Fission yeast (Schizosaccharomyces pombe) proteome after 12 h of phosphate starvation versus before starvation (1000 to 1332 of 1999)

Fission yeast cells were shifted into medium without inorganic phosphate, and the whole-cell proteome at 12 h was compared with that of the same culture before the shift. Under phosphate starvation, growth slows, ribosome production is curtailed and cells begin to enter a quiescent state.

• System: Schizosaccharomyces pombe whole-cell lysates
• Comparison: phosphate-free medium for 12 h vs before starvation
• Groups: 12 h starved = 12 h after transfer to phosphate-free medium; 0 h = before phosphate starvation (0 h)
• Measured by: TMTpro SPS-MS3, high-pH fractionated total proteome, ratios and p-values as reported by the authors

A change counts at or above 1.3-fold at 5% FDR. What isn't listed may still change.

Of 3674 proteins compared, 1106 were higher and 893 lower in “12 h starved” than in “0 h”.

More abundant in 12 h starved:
• emi5, Succinate dehydrogenase assembly factor 2, mitochondrial [Q10440]: 1.9-fold
• SPBC30B4.02c, G-patch and R3H domain-containing protein C30B4.02c [O74363]: 1.9-fold
• obr1, P25 protein [P30821]: 1.9-fold
• atp2, ATP synthase subunit beta, mitochondrial [P22068]: 1.9-fold
• nhp6, Non-histone chromosomal protein 6 [P87057]: 1.9-fold
• ksg1, Serine/threonine-protein kinase ksg1 [Q12701]: 1.9-fold
• SPBC16G5.16, Putative transcriptional regulatory protein C16G5.16 [O60130]: 1.8-fold
• SPBC21B10.08c, Uncharacterized protein C21B10.08c [P78833]: 1.8-fold
• SPAPB24D3.08c, Zinc-type alcohol dehydrogenase-like protein PB24D3.08c [Q9C0Y6]: 1.8-fold
• ppk21, Serine/threonine-protein kinase ppk21 [Q9Y7J6]: 1.8-fold
• SPAC25B8.09, Uncharacterized methyltransferase C25B8.09 [Q9UTA9]: 1.8-fold
• btb1, BTB/POZ domain-containing protein 1 [O74881]: 1.8-fold
• SPBC21H7.06c, Protein OPI10 homolog [O60175]: 1.8-fold
• slm1, Cytoskeletal signaling protein slm1 [O94447]: 1.8-fold
• pap1, AP-1-like transcription factor [Q01663]: 1.8-fold
• shy1, Cytochrome oxidase assembly protein shy1 [Q9Y810]: 1.8-fold
• qcr6, Cytochrome b-c1 complex subunit 6 [O42932]: 1.8-fold
• SPBC800.10c, Uncharacterized calcium-binding protein C800.10c [Q9HGL2]: 1.8-fold
• app1, Protein app1 [Q9P7E8]: 1.8-fold
• fmp32, Protein fmp32, mitochondrial [O14042]: 1.8-fold
• nas2, Probable 26S proteasome regulatory subunit p27 [O94393]: 1.8-fold
• arc2, Actin-related protein 2/3 complex subunit 2 [O14241]: 1.8-fold
• tdh1, Glyceraldehyde-3-phosphate dehydrogenase 1 [P78958]: 1.8-fold
• ypt71, Ypt/Rab-type GTPase ypt71 [Q9HDY0]: 1.8-fold
• zta1, Probable quinone oxidoreductase [O74489]: 1.8-fold
• rim20, pH-response regulator protein palA/rim20 [Q09807]: 1.8-fold
• SPAC15E1.04, Probable thymidylate synthase [Q9UTI7]: 1.8-fold
• lub1, Ubiquitin homeostasis protein lub1 [O94289]: 1.8-fold
• SPBC1778.05c, Uncharacterized protein C1778.05c [Q9Y7J2]: 1.8-fold
• SPCC285.14, Uncharacterized protein CC285.14 [O74501]: 1.8-fold
• qcr8, Cytochrome b-c1 complex subunit 8 [P50523]: 1.8-fold
• SPBC26H8.05c, Putative serine/threonine-protein phosphatase C26H8.05c [O74789]: 1.8-fold
• SPBC18E5.07, Uncharacterized serine-rich protein C18E5.07 [O94497]: 1.8-fold
• SPCC663.06c, Uncharacterized oxidoreductase C663.06c [Q7Z9I4]: 1.8-fold
• asp1, Inositol hexakisphosphate and diphosphoinositol-pentakisphosphate kinase [O74429]: 1.8-fold
• mdb1, DNA damage response protein Mdb1 [O14079]: 1.8-fold
• cul1, Cullin-1 [O13790]: 1.8-fold
• qcr9, Cytochrome b-c1 complex subunit 9 [O74433]: 1.8-fold
• sec17, Probable vesicular-fusion protein sec17 homolog [Q9P4X4]: 1.8-fold
• ucp8, UBA domain-containing protein 8 [O94685]: 1.8-fold
• egt2, Hercynylcysteine sulfoxide lyase [O94431]: 1.8-fold
• snx4, Sorting nexin-4 [O14243]: 1.8-fold
• lsb6, Phosphatidylinositol 4-kinase lsb6 [Q9UT42]: 1.8-fold
• les1, Nuclear bridge Ish domain protein les1 [O94559]: 1.8-fold
• rcf2, Respiratory supercomplex factor 2 homolog C1565.01 [Q9P3B2]: 1.8-fold
• SPBC21B10.02, Uncharacterized protein C21B10.02 [Q9USW0]: 1.8-fold
• SPAC17G8.12, Uncharacterized protein C17G8.12 [Q10324]: 1.8-fold
• qcr7, Cytochrome b-c1 complex subunit 7 [O74533]: 1.8-fold
• spc7, Outer kinetochore KNL1 complex subunit spc7 [O59757]: 1.8-fold
• ncs1, Calcium-binding protein NCS-1 [Q09711]: 1.8-fold
• tpp1, Trehalose-phosphatase [P78875]: 1.8-fold
• oct1, Mitochondrial intermediate peptidase [Q10415]: 1.8-fold
• SPBC16H5.12c, Uncharacterized protein C16H5.12c [O42947]: 1.8-fold
• coa3, Cytochrome c oxidase assembly factor 3, mitochondrial [G2TRJ9]: 1.8-fold
• gid8, GID complex subunit 8 [Q10446]: 1.8-fold
• SPAC806.04c, Damage-control phosphatase SPAC806.04c [Q9UT55]: 1.8-fold
• ubc13, Ubiquitin-conjugating enzyme E2 13 [O13685]: 1.8-fold
• nca2, Nuclear control of ATPase protein 2 [O74963]: 1.8-fold
• pgs1, CDP-diacylglycerol--glycerol-3-phosphate 3-phosphatidyltransferase [Q9HDW1]: 1.8-fold
• spn1, Septin homolog spn1 [O36023]: 1.8-fold
• mim1, Mitochondrial import protein 1 [Q9C1W7]: 1.8-fold
• SPCC4B3.03c, Uncharacterized protein C4B3.03c [Q9USJ3]: 1.8-fold
• mob1, Maintenance of ploidy protein mob1 [O94360]: 1.8-fold
• atp18, ATP synthase subunit J, mitochondrial [O13931]: 1.8-fold
• pof13, F-box protein pof13 [O94334]: 1.8-fold
• tea2, Kinesin-like protein tea2 [Q1MTQ1]: 1.8-fold
• ipk1, Inositol-pentakisphosphate 2-kinase [Q9USK0]: 1.8-fold
• gtr2, GTP-binding protein gtr2 [O74544]: 1.8-fold
• vps15, Serine/threonine-protein kinase vps15 [O42900]: 1.8-fold
• win1, MAP kinase kinase kinase win1 [O74304]: 1.8-fold
• fmo1, Thiol-specific monooxygenase [Q9HFE4]: 1.8-fold
• SPAC4G9.12, Probable gluconokinase [Q10242]: 1.8-fold
• sec74, Arf guanine nucleotide exchange factor sec74 [Q10491]: 1.8-fold
• arp2, Actin-related protein 2 [Q9UUJ1]: 1.7-fold
• act2, Actin-related protein 3 [P32390]: 1.7-fold
• mug33, Meiotically up-regulated gene 33 protein [O74472]: 1.7-fold
• vps45, Vacuolar protein sorting-associated protein 45 [Q09805]: 1.7-fold
• SPAC25B8.10, Uncharacterized methyltransferase-like C25B8.10 [Q9UTA8]: 1.7-fold
• pdc1, Enhancer of mRNA-decapping protein 4-like protein pdc1 [O13892]: 1.7-fold
• sst6, ESCRT-I complex subunit vps23 [Q7Z992]: 1.7-fold
• SPBC29B5.04c, Uncharacterized protein C29B5.04c [Q9HGP1]: 1.7-fold
• vps1, Vacuolar protein sorting-associated protein 1 [Q9URZ5]: 1.7-fold
• SPAC11E3.12, NADH-ubiquinone oxidoreductase 24 kDa subunit homolog C11E3.12, mitochondrial [O13691]: 1.7-fold
• snx41, Sorting nexin-41 [O60107]: 1.7-fold
• hsv2, SVP1-like protein 2 [Q9P3W2]: 1.7-fold
• amk2, 5'-AMP-activated protein kinase subunit beta [P78789]: 1.7-fold
• rds1, Protein rds1 [P53693]: 1.7-fold
• rdp1, Transcriptional activator protein rdp1 [O13862]: 1.7-fold
• ucp6, UBA domain-containing protein 6 [Q10187]: 1.7-fold
• qcr10, Cytochrome b-c1 complex subunit 10 [Q9P7E0]: 1.7-fold
• gal1, Galactokinase [Q9HDU2]: 1.7-fold
• SPBC8E4.03, Putative agmatinase 2 [O42887]: 1.7-fold
• gcv1, Probable aminomethyltransferase, mitochondrial [O14110]: 1.7-fold
• jac1, J-type co-chaperone jac1, mitochondrial [Q9UTL6]: 1.7-fold
• SPBC3B8.08, Uncharacterized protein C3B8.8 [O59716]: 1.7-fold
• mgm101, Mitochondrial genome maintenance protein mgm101 [O14354]: 1.7-fold
• tvp23, Golgi apparatus membrane protein tvp23 [Q9Y7K7]: 1.7-fold
• pof10, F-box/WD repeat-containing protein pof10 [Q9P7W4]: 1.7-fold
• SPBC2A9.02, Uncharacterized protein C2A9.02 [Q9Y7K4]: 1.7-fold
• SPBC106.03, UPF0744 protein C106.03 [Q9URV8]: 1.7-fold
• isa2, Iron-sulfur assembly protein 2 [O43045]: 1.7-fold
• hem13, Probable oxygen-dependent coproporphyrinogen-III oxidase [Q9UTE2]: 1.7-fold
• SPBC216.04c, Uncharacterized protein C216.04c [Q9Y7K1]: 1.7-fold
• nta1, Protein N-terminal amidase [O60178]: 1.7-fold
• SPAC922.04, Uncharacterized protein C922.04 [Q9URX2]: 1.7-fold
• atp17, ATP synthase subunit f, mitochondrial [O94377]: 1.7-fold
• mug56, Forespore membrane adapter protein MUG56 [O13992]: 1.7-fold
• fat1, Actin-interacting protein 3 homolog [O13735]: 1.7-fold
• ubc1, Ubiquitin-conjugating enzyme E2 1 [O74810]: 1.7-fold
• hsp78, Heat shock protein 78, mitochondrial [O74402]: 1.7-fold
• SPAC13G7.11, Uncharacterized protein C13G7.11 [Q10275]: 1.7-fold
• arg6, Amino-acid acetyltransferase, mitochondrial [O94330]: 1.7-fold
• SPAPB2B4.07, Uncharacterized protein PB2B4.07 [Q9HDW4]: 1.7-fold
• vps16, Probable vacuolar protein sorting-associated protein 16 homolog [Q9UT38]: 1.7-fold
• rga8, Rho-GTPase-activating protein 8 [Q09697]: 1.7-fold
• cyr1, Adenylate cyclase [P14605]: 1.7-fold
• cdc12, Cell division control protein 12 [Q10059]: 1.7-fold
• sec8, Exocyst complex component sec8 [O74562]: 1.7-fold
• bfr1, Brefeldin A resistance protein [P41820]: 1.7-fold
• cip1, RNA-binding post-transcriptional regulator cip1 [O42923]: 1.7-fold
• suc22, Ribonucleoside-diphosphate reductase small chain [P36603]: 1.7-fold
• SPBP23A10.11c, Probable circularly permuted 1,3-beta-glucanase P23A10.11c YJL171C [Q9P7X4]: 1.7-fold
• phx1, Homeobox transcription factor phx1 [Q10328]: 1.7-fold
• SPAC644.13c, Protein YIP4 [Q9P6P8]: 1.7-fold
• SPAC15E1.05c, Probable ethanolamine-phosphate cytidylyltransferase [Q9UTI6]: 1.7-fold
• dga1, Diacylglycerol O-acyltransferase 1 [O74850]: 1.7-fold
• vps10, Vacuolar protein sorting/targeting protein 10 [O42930]: 1.7-fold
• SPAC25B8.12c, Uncharacterized hydrolase C25B8.12c [Q9UTA6]: 1.7-fold
• gcn2, eIF-2-alpha kinase GCN2 [Q9HGN1]: 1.7-fold
• ins1, INSIG family protein [Q9Y7R5]: 1.7-fold
• srb9, Mediator of RNA polymerase II transcription subunit 13 [Q9HE02]: 1.7-fold
• cmp7, Charged multivesicular body protein 7 [O94730]: 1.7-fold
• vma4, V-type proton ATPase subunit E [O13687]: 1.7-fold
• mkh1, MAP kinase kinase kinase mkh1 [Q10407]: 1.7-fold
• mug99, Meiotically up-regulated gene 99 protein, mitochondrial [Q9P6M7]: 1.7-fold
• cyk3, cytokinesis protein 3 [O14302]: 1.7-fold
• adh1, Alcohol dehydrogenase [P00332]: 1.7-fold
• otu1, Putative ubiquitin thioesterase otu1 [O13974]: 1.7-fold
• SPAC1805.16c, Putative purine nucleoside phosphorylase [Q9UTG1]: 1.7-fold
• coq11, Ubiquinone biosynthesis protein coq11, mitochondrial [O74482]: 1.7-fold
• ste11, Transcription factor ste11 [P36631]: 1.7-fold
• mug157, Meiotically up-regulated gene 157 protein [Q10449]: 1.7-fold
• atm1, Iron-sulfur clusters transporter atm1, mitochondrial [O14286]: 1.7-fold
• SPAC3A12.02, Putative inorganic pyrophosphatase C3A12.02 [P87118]: 1.7-fold
• atg44, Mitofissin [Q10167]: 1.7-fold
• ckb1, Casein kinase II subunit beta [P40232]: 1.7-fold
• SPAC17A5.09c, Uncharacterized protein C17A5.09c [O13771]: 1.7-fold
• ubp14, Ubiquitin carboxyl-terminal hydrolase 14 [Q11119]: 1.6-fold
• SPAC732.02c, Probable fructose-2,6-bisphosphatase C732.02c [Q9URZ7]: 1.6-fold
• fkh1, Peptidyl-prolyl cis-trans isomerase [O42993]: 1.6-fold
• SPBC800.12c, Uncharacterized ubiquitin-like protein C800.12c [Q9HGL0]: 1.6-fold
• ppk9, Protein kinase domain-containing protein ppk9 [O13945]: 1.6-fold
• SPAC343.17c, Uncharacterized WD repeat-containing protein C343.17c [Q9UT73]: 1.6-fold
• alp41, ADP-ribosylation factor-like protein alp41 [Q09767]: 1.6-fold
• rho4, GTP-binding protein rho4 [Q874R1]: 1.6-fold
• SPAC688.07c, Uncharacterized protein C688.07c [Q9P6L9]: 1.6-fold
• scd2, Protein scd2/ral3 [P40996]: 1.6-fold
• dcp2, mRNA decapping complex subunit 2 [O13828]: 1.6-fold
• vps3, Vacuolar protein sorting-associated protein 3 [O59796]: 1.6-fold
• anc1, ADP,ATP carrier protein [Q09188]: 1.6-fold
• SPAC3H5.11, Uncharacterized kinase C3H5.11 [Q6LA56]: 1.6-fold
• mug166, Meiotically up-regulated gene 166 protein [O94664]: 1.6-fold
• SPAC824.04, Uncharacterized WD repeat-containing protein C824.04 [Q9UT39]: 1.6-fold
• SPAC17H9.12c, Uncharacterized FAD-binding protein C17H9.12c [O13809]: 1.6-fold
• vid27, Vacuolar import and degradation protein 27 [Q1MTR3]: 1.6-fold
• SPCC1020.13c, Probable phospholipase C1020.13c [Q7LKZ6]: 1.6-fold

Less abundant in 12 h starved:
• cox1101, Rsm22-cox11 tandem protein 1, mitochondrial [Q9UTM2]: 1.7-fold
• utp22, U3 small nucleolar RNA-associated protein 22 [O94676]: 1.7-fold
• SPAC6G9.14, Pumilio domain-containing protein C6G9.14 [Q92359]: 1.7-fold
• SPCC1682.09c, Uncharacterized mitochondrial carrier C1682.09c [O74439]: 1.7-fold
• rot1, Protein rot1 [O14103]: 1.7-fold
• pam16, Mitochondrial import inner membrane translocase subunit tim16 [Q9C1W5]: 1.7-fold
• pi038, Deoxyribonuclease Tat-D [Q9UUF1]: 1.7-fold
• trm1, tRNA (guanine(26)-N(2))-dimethyltransferase [Q9P804]: 1.7-fold
• pdt1, Manganese transporter pdt1 [Q10177]: 1.7-fold
• nmt1, Glycylpeptide N-tetradecanoyltransferase [O43010]: 1.7-fold
• SPBC3E7.07c, Protein PBDC1 homolog [O59727]: 1.7-fold
• rpp202, Large ribosomal subunit protein P2B [P17478]: 1.7-fold
• tra2, NuA4 acetyltransferase complex subunit Tra2 [Q10064]: 1.7-fold
• seb1, Rpb7-binding protein seb1 [Q9UTE3]: 1.7-fold
• mss116, ATP-dependent RNA helicase mss116, mitochondrial [O13622]: 1.7-fold
• SPBC16H5.08c, Uncharacterized ABC transporter ATP-binding protein C16H5.08c [O42943]: 1.7-fold
• nop56, Nucleolar protein 56 [O94514]: 1.7-fold
• hom6, Homoserine dehydrogenase [O94671]: 1.6-fold
• tif224, Translation initiation factor eIF2B subunit delta [Q09924]: 1.6-fold
• SPAC22A12.16, Probable ATP-citrate synthase subunit 2 [O13907]: 1.6-fold
• SPAC19G12.05, Uncharacterized mitochondrial carrier C19G12.05 [O13844]: 1.6-fold
• ski6, Exosome complex component ski6 [O42872]: 1.6-fold
• SPCC1672.07, U3 small nucleolar RNA-associated protein 21 homolog [O14053]: 1.6-fold
• rhp23, UV excision repair protein rhp23 [O74803]: 1.6-fold
• SPAC17G8.08c, GDT1-like protein C17G8.08c [Q10320]: 1.6-fold
• nth1, Endonuclease III homolog [Q09907]: 1.6-fold
• tef102, Elongation factor 1-alpha-B [P0CT54]: 1.6-fold
• drs1, ATP-dependent RNA helicase drs1 [Q09903]: 1.6-fold
• SPAC57A7.12, Heat shock protein 70 homolog C57A7.12 [P87142]: 1.6-fold
• snu13, 13 kDa ribonucleoprotein-associated protein [O74690]: 1.6-fold
• pss1, Heat shock protein homolog pss1 [O59838]: 1.6-fold
• SPAC3C7.04, Uncharacterized transcriptional regulatory protein C3C7.04 [O14130]: 1.6-fold
• pol5, rDNA transcriptional regulator pol5 [O60094]: 1.6-fold
• gus1, Probable glutamate--tRNA ligase, cytoplasmic [O13775]: 1.6-fold
• trl1, tRNA ligase 1 [Q10313]: 1.6-fold
• tif11, Eukaryotic translation initiation factor 1A [P55877]: 1.6-fold
• pac2, cAMP-independent regulatory protein pac2 [Q10294]: 1.6-fold
• int6, Eukaryotic translation initiation factor 3 subunit E [O94513]: 1.6-fold
• SPBC1778.07, Carnosine N-methyltransferase [Q9Y7J3]: 1.6-fold
• SPAC1B3.09c, Uncharacterized NOC2 family protein C1B3.09c [O13874]: 1.6-fold
• tif51a, Eukaryotic translation initiation factor 5A-1 [P56289]: 1.6-fold
• rmt1, Protein arginine N-methyltransferase 1 [Q9URX7]: 1.6-fold
• SPAC29E6.06c, Probable cysteine--tRNA ligase [Q09860]: 1.6-fold
• ilv5, Probable ketol-acid reductoisomerase, mitochondrial [P78827]: 1.6-fold
• arx1, Probable metalloprotease arx1 [O60180]: 1.6-fold
• SPAC19B12.01, TPR repeat-containing protein C19B12.01 [O36033]: 1.6-fold
• SPCC613.07, Putative box C/D snoRNA protein SPCC613.07 [O74906]: 1.6-fold
• SPAC2E1P5.01c, Endoplasmic reticulum mannosyl-oligosaccharide 1,2-alpha-mannosidase [Q9P7C3]: 1.6-fold
• SPAC23C4.09c, Uncharacterized protein C23C4.09c [O13929]: 1.6-fold
• sos7, Outer kinetochore KNL1 complex subunit sos7 [U3H042]: 1.6-fold
• SPAC29A4.15, Serine--tRNA ligase, cytoplasmic [O14018]: 1.6-fold
• grc3, Polynucleotide 5'-hydroxyl-kinase grc3 [Q9UU96]: 1.6-fold
• hst2, NAD-dependent protein deacetylase hst2 [Q9USN7]: 1.6-fold
• rpb8, DNA-directed RNA polymerases I, II, and III subunit RPABC3 [Q92399]: 1.6-fold
• nat1, N-terminal acetyltransferase A complex subunit nat1 [O74985]: 1.6-fold
• SPAC24B11.07c, Uncharacterized protein C24B11.07c [Q09894]: 1.6-fold
• ctnnbl1, Beta-catenin-like protein 1 homolog [Q9UUK1]: 1.6-fold
• mcm3, DNA replication licensing factor mcm3 [P30666]: 1.6-fold
• SPAC631.02, Bromodomain-containing protein C631.02 [Q9HGP4]: 1.6-fold
• mdn1, Midasin [O94248]: 1.6-fold
• SPBC18H10.20c, Uncharacterized protein C18H10.20c [O60150]: 1.6-fold
• dps1, Aspartate--tRNA ligase, cytoplasmic [O74407]: 1.6-fold
• shg1, Set1 complex component shg1 [Q10321]: 1.6-fold
• SPBC1703.07, Probable ATP-citrate synthase subunit 1 [Q9P7W3]: 1.6-fold
• dbl4, E3 ubiquitin-protein ligase dbl4 [Q9P3U4]: 1.6-fold
• yaf9, Protein AF-9 homolog [Q10319]: 1.6-fold
• tim44, Mitochondrial import inner membrane translocase subunit tim44 [O60084]: 1.6-fold
• trp3, Probable anthranilate synthase component 1 [O94582]: 1.6-fold
• abh1, tRNA demethylase abh1 [O60066]: 1.6-fold
• bgs3, 1,3-beta-glucan synthase component bgs3 [Q9P377]: 1.6-fold
• gtp1, GTP-binding protein 1 [P32235]: 1.6-fold
• crb3, Pre-rRNA-processing protein crb3/ipi3 [Q10272]: 1.6-fold
• rhp51, DNA repair protein rhp51 [P36601]: 1.6-fold
• SPAC23A1.16c, Putative RNA polymerase II subunit B1 CTD phosphatase rtr1 [O42853]: 1.6-fold
• nop10, H/ACA ribonucleoprotein complex subunit nop10 [Q9P7M5]: 1.6-fold
• pam18, Mitochondrial import inner membrane translocase subunit tim14 [Q9UT37]: 1.6-fold
• shf1, Small histone ubiquitination factor 1 [Q9UUI2]: 1.6-fold
• nop14, Probable nucleolar complex protein 14 [O43051]: 1.6-fold
• SPAC2E1P5.05, Uncharacterized WD repeat-containing protein C2E1P5.05 [Q9P7C0]: 1.6-fold
• SPBC25H2.10c, Uncharacterized protein C25H2.10c [P87151]: 1.6-fold
• mtr4, ATP-dependent RNA helicase mtr4 [O14232]: 1.6-fold
• SPAC3H1.10, Glutathione gamma-glutamylcysteinyltransferase [Q10075]: 1.6-fold
• SPBC3H7.07c, Probable phosphoserine phosphatase [O74382]: 1.6-fold
• cct2, Probable T-complex protein 1 subunit beta [Q10147]: 1.6-fold
• mpd2, GYF domain-containing protein mpd2 [O36025]: 1.6-fold
• pho88, SRP-independent targeting protein 3 homolog [O42940]: 1.6-fold
• pso2, DNA cross-link repair protein pso2/snm1 [Q10264]: 1.6-fold
• SPCC24B10.10c, Uncharacterized AAA domain-containing protein C24B10.10c [Q9P7J5]: 1.6-fold
• vgl1, Vigilin 1 [O59810]: 1.6-fold
• wis2, 40 kDa peptidyl-prolyl cis-trans isomerase [Q11004]: 1.6-fold
• xap5, FAM50 family protein C1020.12c [Q7LKZ5]: 1.6-fold
• rtt109, Histone acetyltransferase rtt109 [Q9Y7Y5]: 1.6-fold
• sol1, SWI/SNF chromatin-remodeling complex subunit sol1 [O74365]: 1.6-fold
• trp1, Multifunctional tryptophan biosynthesis protein [Q92370]: 1.6-fold
• ths1, Threonine--tRNA ligase, cytoplasmic [P87144]: 1.6-fold
• cct4, T-complex protein 1 subunit delta [P50999]: 1.6-fold
• nxt3, Putative G3BP-like protein [O94260]: 1.6-fold
• rpa43, DNA-directed RNA polymerase I subunit rpa43 [O43036]: 1.6-fold
• ura7, CTP synthase [O42644]: 1.6-fold
• SPAC30C2.04, tRNA-aminoacylation cofactor arc1 [Q9P6K7]: 1.6-fold
• SPBC337.12, Zinc finger CCCH domain-containing protein C337.12 [O74823]: 1.5-fold
• SPBC29A3.06, Probable U3 small nucleolar RNA-associated protein 18 [P78750]: 1.5-fold
• kap123, Probable importin subunit beta-4 [O60100]: 1.5-fold
• hrp3, Chromodomain helicase hrp3 [O14139]: 1.5-fold
• kap95, Importin subunit beta-1 [O13864]: 1.5-fold
• srp14, Signal recognition particle subunit srp14 [Q9P372]: 1.5-fold
• car1, Arginase [P37818]: 1.5-fold
• SPBC713.04c, Periodic tryptophan protein 2 homolog [Q9C1X1]: 1.5-fold
• cct8, Probable T-complex protein 1 subunit theta [P78921]: 1.5-fold
• sgf29, SAGA complex subunit Sgf29 [Q9USW9]: 1.5-fold
• SPBC557.02c, Uncharacterized protein C557.02c [Q9USS4]: 1.5-fold
• krp1, Dibasic-processing endoprotease [Q09175]: 1.5-fold
• eaf7, Probable chromatin modification-related protein eaf7 [O42924]: 1.5-fold
• cns1, Hsp70/Hsp90 co-chaperone cns1 [O13754]: 1.5-fold
• ptp4, CTP-dependent diacylglycerol kinase 1 [P87170]: 1.5-fold
• erg25, C-4 methylsterol oxidase erg25 [Q9UUH4]: 1.5-fold
• SPAC589.06c, Uncharacterized protein C589.06c [Q9HDZ8]: 1.5-fold
• sui1, Protein translation factor sui1 [P79060]: 1.5-fold
• sua7, Transcription initiation factor IIB [O13749]: 1.5-fold
• gua1, Inosine-5'-monophosphate dehydrogenase [O14344]: 1.5-fold
• SPBC19C7.01, Uncharacterized protein C19C7.01 [Q9USW8]: 1.5-fold
• dad1, DASH complex subunit dad1 [P87297]: 1.5-fold
• SPBC29A3.09c, Uncharacterized ABC transporter ATP-binding protein C29A3.09c [O59672]: 1.5-fold
• SPBC15C4.05, Uncharacterized helicase C15C4.05 [O60114]: 1.5-fold
• lys3, Saccharopine dehydrogenase [NAD(+), L-lysine-forming] [Q09694]: 1.5-fold
• SPAC17A5.13, GTP cyclohydrolase 1 [O13774]: 1.5-fold
• SPAC3G6.03c, dTTP/UTP pyrophosphatase [O14141]: 1.5-fold
• thr1, Homoserine kinase [O43056]: 1.5-fold
• SPCC4B3.18, Uncharacterized protein C4B3.18 [Q9USK7]: 1.5-fold
• ort1, Mitochondrial ornithine transporter 1 [O59674]: 1.5-fold
• SPAC694.02, Uncharacterized helicase C694.02 [Q9P7T8]: 1.5-fold
• prp5, Pre-mRNA-splicing factor prp5 [O13615]: 1.5-fold
• SPBC3D6.12, Uncharacterized WD repeat-containing protein C3D6.12 [P87177]: 1.5-fold
• sec61, Protein transport protein sec61 subunit alpha [P79088]: 1.5-fold
• SPAC823.11, Dihydrosphingosine 1-phosphate phosphatase C823.11 [Q9P6N5]: 1.5-fold
• SPAPB2C8.01, Putative cell agglutination protein SPAPB2C8.01 [Q9C0Y2]: 1.5-fold
• rib4, 6,7-dimethyl-8-ribityllumazine synthase [Q9UUB1]: 1.5-fold
• gpd2, Glycerol-3-phosphate dehydrogenase [NAD(+)] 2 [Q09845]: 1.5-fold
• grs1, Putative glycine--tRNA ligase [Q10179]: 1.5-fold
• mex67, mRNA export factor mex67 [Q9Y8G3]: 1.5-fold
• urk1, Uridine kinase [O74427]: 1.5-fold
• tol1, 3'(2'),5'-bisphosphate nucleotidase [O94505]: 1.5-fold
• enp2, Ribosome biogenesis protein enp2 homolog [O74879]: 1.5-fold
• pop1, Ribonucleases P/MRP protein subunit pop1 [Q9UTA4]: 1.5-fold
• dcn1, Defective in cullin neddylation protein 1 [Q8WZK4]: 1.5-fold
• sre2, Putative transcription factor sre2 [O43019]: 1.5-fold
• mde4, Monopolin complex subunit mde4 [O43068]: 1.5-fold
• SPAC17H9.07, Uncharacterized protein C17H9.07 [O13804]: 1.5-fold
• ppt1, Serine/threonine-protein phosphatase T [O43049]: 1.5-fold
• tad3, tRNA-specific adenosine deaminase subunit tad3 [Q9P7N4]: 1.5-fold
• dfr1, Dihydrofolate reductase [P36591]: 1.5-fold
• SPAC1687.19c, Queuine tRNA-ribosyltransferase catalytic subunit [O94460]: 1.5-fold
• trm9, tRNA (carboxymethyluridine(34)-5-O)-methyltransferase [Q10224]: 1.5-fold
• cdc13, G2/mitotic-specific cyclin cdc13 [P10815]: 1.5-fold
• sal3, Importin subunit beta-3 [O74476]: 1.5-fold
• pch1, Cyclin pch1 [O74627]: 1.5-fold
• ste13, Putative ATP-dependent RNA helicase ste13 [Q09181]: 1.5-fold
• SPAC12G12.07c, Uncharacterized protein C12G12.07c [Q09871]: 1.5-fold
• dis32, DIS3-like exonuclease 2 [O14040]: 1.5-fold
• SPCC14G10.02, Uncharacterized protein C14G10.02 [O74415]: 1.5-fold
• SPAC13G6.09, Uncharacterized protein C13G6.09 [Q09787]: 1.5-fold
• trm82, tRNA (guanine-N(7)-)-methyltransferase non-catalytic subunit trm82 [O74863]: 1.5-fold
• tif225, Translation initiation factor eIF2B subunit epsilon [P56287]: 1.5-fold
• rqt2, RQC trigger complex helicase rqt2 [O60072]: 1.5-fold
• upf1, ATP-dependent helicase upf1 [Q09820]: 1.5-fold
• rex3, RNA exonuclease 3 [Q9P7H2]: 1.5-fold
• cdc2, Cyclin-dependent kinase 1 [P04551]: 1.5-fold